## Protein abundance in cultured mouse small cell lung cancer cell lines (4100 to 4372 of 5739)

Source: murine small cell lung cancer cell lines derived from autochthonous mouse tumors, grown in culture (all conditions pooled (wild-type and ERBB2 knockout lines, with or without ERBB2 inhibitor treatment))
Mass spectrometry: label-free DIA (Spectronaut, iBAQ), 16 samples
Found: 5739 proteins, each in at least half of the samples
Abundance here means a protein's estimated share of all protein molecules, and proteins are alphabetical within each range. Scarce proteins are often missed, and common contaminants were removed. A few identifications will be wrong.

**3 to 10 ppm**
Aagab – Alpha- and gamma-adaptin-binding protein p34
Aasdhppt – L-aminoadipate-semialdehyde dehydrogenase-phosphopantetheinyl transferase
Abcb10 – ATP-binding cassette sub-family B member 10, mitochondrial
Aff4 – AF4/FMR2 family member 4
Afg3l1 – Mitochondrial inner membrane m-AAA protease component AFG3L1
Agap1 – Arf-GAP with GTPase, ANK repeat and PH domain-containing protein 1
Agk – Acylglycerol kinase, mitochondrial
Agpat3 – 1-acyl-sn-glycerol-3-phosphate acyltransferase gamma
Ahctf1 – Protein ELYS
Aida – Axin interactor, dorsalization-associated protein
Akap9 – A-kinase anchor protein 9
Aldh1b1 – Aldehyde dehydrogenase X, mitochondrial
Alg2 – Alpha-1,3/1,6-mannosyltransferase ALG2
Alg9 – Alpha-1,2-mannosyltransferase ALG9
Ampd3 – AMP deaminase 3
Anks1a – Ankyrin repeat and SAM domain-containing protein 1A
Ankzf1 – tRNA endonuclease ANKZF1
Arfgap3 – ADP-ribosylation factor GTPase-activating protein 3
Arih2 – E3 ubiquitin-protein ligase ARIH2
Arrb2 – Beta-arrestin-2
Arsa – Arylsulfatase A
Asap2 – Arf-GAP with SH3 domain, ANK repeat and PH domain-containing protein 2
Asb6 – Ankyrin repeat and SOCS box protein 6
Ascc1 – Activating signal cointegrator 1 complex subunit 1
Atp6v1e2 – V-type proton ATPase subunit E 2
Auh – Methylglutaconyl-CoA hydratase, mitochondrial
Bag1 – BAG family molecular chaperone regulator 1
Bag4 – BAG family molecular chaperone regulator 4
Bcat1 – Branched-chain-amino-acid aminotransferase, cytosolic
Bckdk – Branched-chain alpha-ketoacid dehydrogenase kinase
Bin3 – Bridging integrator 3
Bloc1s6 – Biogenesis of lysosome-related organelles complex 1 subunit 6
Bod1l – Biorientation of chromosomes in cell division protein 1-like 1
Brd2 – Bromodomain-containing protein 2
Brd7 – Bromodomain-containing protein 7
Bspry – B box and SPRY domain-containing protein
Bst1 – ADP-ribosyl cyclase/cyclic ADP-ribose hydrolase 2
Camk1d – Calcium/calmodulin-dependent protein kinase type 1D
Camsap3 – Calmodulin-regulated spectrin-associated protein 3
Casp2 – Caspase-2
Cbl – E3 ubiquitin-protein ligase CBL
Ccdc127 – Coiled-coil domain-containing protein 127
Cdca5 – Sororin
Cdh3 – Cadherin-3
Cdin1 – CDAN1-interacting nuclease 1
Cers5 – Ceramide synthase 5
Chid1 – Chitinase domain-containing protein 1
Chmp7 – Charged multivesicular body protein 7
Chtf8 – Chromosome transmission fidelity protein 8 homolog
Chuk – Inhibitor of nuclear factor kappa-B kinase subunit alpha
Ciao3 – Cytosolic iron-sulfur assembly component 3
Ckap2 – Cytoskeleton-associated protein 2
Cog2 – Conserved oligomeric Golgi complex subunit 2
Cog5 – Conserved oligomeric Golgi complex subunit 5
Commd5 – COMM domain-containing protein 5
Cpd – Carboxypeptidase D
Cpne9 – Copine-9
Creg1 – Protein CREG1
Crtc2 – CREB-regulated transcription coactivator 2
Csnk1g1 – Casein kinase I isoform gamma-1
Csnk1g3 – Casein kinase I isoform gamma-3
Cstf2t – Cleavage stimulation factor subunit 2 tau variant
Ctdspl2 – CTD small phosphatase-like protein 2
Dag1 – Dystroglycan 1
Dcaf5 – DDB1- and CUL4-associated factor 5
Dctd – Deoxycytidylate deaminase
Derpc – Decreased expression in renal and prostate cancer protein
Dhcr7 – 7-dehydrocholesterol reductase
Dhrs9 – Dehydrogenase/reductase SDR family member 9
Dip2a – Disco-interacting protein 2 homolog A
Dis3l2 – DIS3-like exonuclease 2
Dnmt3a – DNA (cytosine-5)-methyltransferase 3A
Dop1b – Protein DOP1B
Dph2 – 2-(3-amino-3-carboxypropyl)histidine synthase subunit 2
Dpp8 – Dipeptidyl peptidase 8
Dpy19l1 – Protein C-mannosyl-transferase DPY19L1
Dusp14 – Dual specificity protein phosphatase 14
Dyrk1a – Dual specificity tyrosine-phosphorylation-regulated kinase 1A
Ecd – Protein ecdysoneless homolog
Ecsit – Evolutionarily conserved signaling intermediate in Toll pathway, mitochondrial
Efemp2 – EGF-containing fibulin-like extracellular matrix protein 2
Eif4enif1 – Eukaryotic translation initiation factor 4E transporter
Epn1 – Epsin-1
Eps15 – Epidermal growth factor receptor substrate 15
Ermp1 – Endoplasmic reticulum metallopeptidase 1
Fahd1 – Oxaloacetate tautomerase FAHD1, mitochondrial
Fam118b – Protein FAM118B
Fkbp11 – Peptidyl-prolyl cis-trans isomerase FKBP11
Flad1 – FAD synthase
Fnbp4 – Formin-binding protein 4
Gfm2 – Ribosome-releasing factor 2, mitochondrial
Gnpat – Dihydroxyacetone phosphate acyltransferase
Gpam – Glycerol-3-phosphate acyltransferase 1, mitochondrial
Gtf2e2 – General transcription factor IIE subunit 2
Gtf2h2 – General transcription factor IIH subunit 2
Gtf3a – Transcription factor IIIA
H1-3 – Histone H1.3
Haus8 – HAUS augmin-like complex subunit 8
Heatr5b – HEAT repeat-containing protein 5B
Hemk2 – Methyltransferase HEMK2
Htt – Huntingtin
Impa2 – Inositol monophosphatase 2
Irf2 – Interferon regulatory factor 2
Isca2 – Iron-sulfur cluster assembly 2 homolog, mitochondrial
Isg15 – Ubiquitin-like protein ISG15
Jun – Transcription factor Jun
Kif15 – Kinesin-like protein KIF15
Kifap3 – Kinesin-associated protein 3
Kntc1 – Kinetochore-associated protein 1
Lemd3 – Inner nuclear membrane protein Man1
LRWD1 – Leucine-rich repeat and WD repeat-containing protein 1
Ltn1 – E3 ubiquitin-protein ligase listerin
Lztfl1 – Leucine zipper transcription factor-like protein 1
Macf1 – Microtubule-actin cross-linking factor 1, isoforms 1/2/3/4
Maip1 – m-AAA protease-interacting protein 1, mitochondrial
Man2b1 – Lysosomal alpha-mannosidase
Manba – Beta-mannosidase
Map7d1 – MAP7 domain-containing protein 1
Mark3 – MAP/microtubule affinity-regulating kinase 3
Mcee – Methylmalonyl-CoA epimerase, mitochondrial
Mcm3ap – Germinal-center associated nuclear protein
Med1 – Mediator of RNA polymerase II transcription subunit 1
Med25 – Mediator of RNA polymerase II transcription subunit 25
Med8 – Mediator of RNA polymerase II transcription subunit 8
Melk – Maternal embryonic leucine zipper kinase
Mettl3 – N(6)-adenosine-methyltransferase catalytic subunit METTL3
Mex3d – RNA-binding protein MEX3D
Mia3 – Transport and Golgi organization protein 1 homolog
Mob2 – MOB kinase activator 2
Mocs2 – Molybdopterin synthase sulfur carrier subunit
Morc2a – ATPase MORC2A
Mpdu1 – Mannose-P-dolichol utilization defect 1 protein
Mrm3 – rRNA methyltransferase 3, mitochondrial
Mrpl20 – Large ribosomal subunit protein bL20m
Mvb12b – Multivesicular body subunit 12B
Myo7a – Unconventional myosin-VIIa
Myo9b – Unconventional myosin-IXb
Naa30 – N-alpha-acetyltransferase 30
Naa35 – N-alpha-acetyltransferase 35, NatC auxiliary subunit
Ncaph2 – Condensin-2 complex subunit H2
Ncbp3 – Nuclear cap-binding protein subunit 3
Ncdn – Neurochondrin
Nde1 – Nuclear distribution protein nudE homolog 1
Ndufaf7 – Protein arginine methyltransferase NDUFAF7, mitochondrial
Nfix – Nuclear factor 1 X-type
Nhlrc3 – NHL repeat-containing protein 3
Nhsl3 – NHS-like protein 3
Nkap – NF-kappa-B-activating protein
Noa1 – Nitric oxide-associated protein 1
Nol8 – Nucleolar protein 8
Nsrp1 – Nuclear speckle splicing regulatory protein 1
Nuf2 – Kinetochore protein Nuf2
Ociad2 – OCIA domain-containing protein 2
Os9 – Protein OS-9
Otulin – Ubiquitin thioesterase otulin
P10404 – MLV-related proviral Env polyprotein
Paxbp1 – PAX3- and PAX7-binding protein 1
Pcolce – Procollagen C-endopeptidase enhancer 1
Pdcd2l – Programmed cell death protein 2-like
Pdp1 – [Pyruvate dehydrogenase [acetyl-transferring]]-phosphatase 1, mitochondrial
Pex19 – Peroxisomal biogenesis factor 19
Pex3 – Peroxisomal biogenesis factor 3
Phip – PH-interacting protein
Pik3r2 – Phosphatidylinositol 3-kinase regulatory subunit beta
Pinx1 – PIN2/TERF1-interacting telomerase inhibitor 1
Pip4k2b – Phosphatidylinositol 5-phosphate 4-kinase type-2 beta
Pitpnm1 – Membrane-associated phosphatidylinositol transfer protein 1
Pla2g15 – Lysosomal phospholipase A and acyltransferase
Plcd3 – 1-phosphatidylinositol 4,5-bisphosphate phosphodiesterase delta-3
Plscr2 – Phospholipid scramblase 2
Ppfia2 – Liprin-alpha-2
Prpf18 – Pre-mRNA-splicing factor 18
Pter – N-acetyltaurine hydrolase
Ptprj – Receptor-type tyrosine-protein phosphatase eta
Pxdn – Peroxidasin homolog
Q8C5K5 – Uncharacterized protein CXorf38 homolog
Rab23 – Ras-related protein Rab-23
Raf1 – RAF proto-oncogene serine/threonine-protein kinase
Ralgapb – Ral GTPase-activating protein subunit beta
Ranbp6 – Ran-binding protein 6
Rars2 – Probable arginine--tRNA ligase, mitochondrial
Rasa3 – Ras GTPase-activating protein 3
Rb1cc1 – RB1-inducible coiled-coil protein 1
Rbm15b – Putative RNA-binding protein 15B
Rbm34 – RNA-binding protein 34
Rbms2 – RNA-binding motif, single-stranded-interacting protein 2
Rchy1 – RING finger and CHY zinc finger domain-containing protein 1
Relch – RAB11-binding protein RELCH
Rfc1 – Replication factor C subunit 1
Rictor – Rapamycin-insensitive companion of mTOR
Riok1 – Serine/threonine-protein kinase RIO1
Rlim – E3 ubiquitin-protein ligase RLIM
Rnf14 – E3 ubiquitin-protein ligase RNF14
Rnf31 – E3 ubiquitin-protein ligase RNF31
Rngtt – mRNA-capping enzyme
Rnpc3 – RNA-binding region-containing protein 3
Rprd2 – Regulation of nuclear pre-mRNA domain-containing protein 2
Rxrb – Retinoic acid receptor RXR-beta
Sap130 – Histone deacetylase complex subunit SAP130
Sde2 – Splicing regulator SDE2
Sel1l – Protein sel-1 homolog 1
Sephs2 – Selenide, water dikinase 2
Setdb1 – Histone-lysine N-methyltransferase SETDB1
Slc12a8 – Solute carrier family 12 member 8
Slc16a1 – Monocarboxylate transporter 1
Slc25a20 – Mitochondrial carnitine/acylcarnitine carrier protein
Slc4a2 – Anion exchange protein 2
Slc4a4 – Electrogenic sodium bicarbonate cotransporter 1
Slc4a7 – Sodium bicarbonate cotransporter 3
Slc9a8 – Sodium/hydrogen exchanger 8
Slmap – Sarcolemmal membrane-associated protein
Smarcad1 – SWI/SNF-related matrix-associated actin-dependent regulator of chromatin subfamily A containing DEAD/H box 1
Smc6 – Structural maintenance of chromosomes protein 6
Smyd3 – Histone-lysine N-methyltransferase SMYD3
Soat1 – Sterol O-acyltransferase 1
Sphk1 – Sphingosine kinase 1
Sphk2 – Sphingosine kinase 2
St14 – Suppressor of tumorigenicity 14 protein homolog
Steep1 – STING ER exit protein
Stim2 – Stromal interaction molecule 2
Stx16 – Syntaxin-16
Stx8 – Syntaxin-8
Suds3 – Sin3 histone deacetylase corepressor complex component SDS3
Sugp1 – SURP and G-patch domain-containing protein 1
Taf10 – Transcription initiation factor TFIID subunit 10
Taf1c – TATA box-binding protein-associated factor RNA polymerase I subunit C
Taf9 – Transcription initiation factor TFIID subunit 9
Tanc1 – Protein TANC1
Tango2 – Transport and Golgi organization 2 homolog
Tbc1d13 – TBC1 domain family member 13
Tbcc – Tubulin-specific chaperone C
Tbk1 – Serine/threonine-protein kinase TBK1
Tcf12 – Transcription factor 12
Tdp1 – Tyrosyl-DNA phosphodiesterase 1
Tefm – Transcription elongation factor, mitochondrial
Tfe3 – Transcription factor E3
Thtpa – Thiamine-triphosphatase
Timm17b – Mitochondrial import inner membrane translocase subunit Tim17-B
Tjap1 – Tight junction-associated protein 1
Tnk1 – Non-receptor tyrosine-protein kinase TNK1
Top3b – DNA topoisomerase 3-beta-1
Tp53bp2 – Apoptosis-stimulating of p53 protein 2
Trappc2l – Trafficking protein particle complex subunit 2-like protein
Trdmt1 – tRNA (cytosine(38)-C(5))-methyltransferase
Trim3 – Tripartite motif-containing protein 3
Trio – Triple functional domain protein
Trmt10a – tRNA methyltransferase 10 homolog A
Ttc27 – Tetratricopeptide repeat protein 27
Ttpal – Alpha-tocopherol transfer protein-like
Tyw1 – S-adenosyl-L-methionine-dependent tRNA 4-demethylwyosine synthase TYW1
Ubap1 – Ubiquitin-associated protein 1
Ube2q2 – Ubiquitin-conjugating enzyme E2 Q2
Ube3d – E3 ubiquitin-protein ligase E3D
Ufl1 – E3 UFM1-protein ligase 1
Ufsp2 – Ufm1-specific protease 2
Uhrf2 – E3 ubiquitin-protein ligase UHRF2
Vps33a – Vacuolar protein sorting-associated protein 33A
Vps33b – Vacuolar protein sorting-associated protein 33B
Vps72 – Vacuolar protein sorting-associated protein 72 homolog
Wac – WW domain-containing adapter protein with coiled-coil
Wdr13 – WD repeat-containing protein 13
Wdr37 – WD repeat-containing protein 37
Wipf2 – WAS/WASL-interacting protein family member 2
Wiz – Protein Wiz
Yipf4 – Protein YIPF4
Yju2 – Splicing factor YJU2
Zdhhc13 – Palmitoyltransferase ZDHHC13
Zftraf1 – Zinc finger TRAF-type-containing protein 1
Zgpat – Zinc finger CCCH-type with G patch domain-containing protein
Znf143 – Zinc finger protein 143
Znf703 – Zinc finger protein 703
Zrsr2 – U2 small nuclear ribonucleoprotein auxiliary factor 35 kDa subunit-related protein 2
Zwilch – Protein zwilch homolog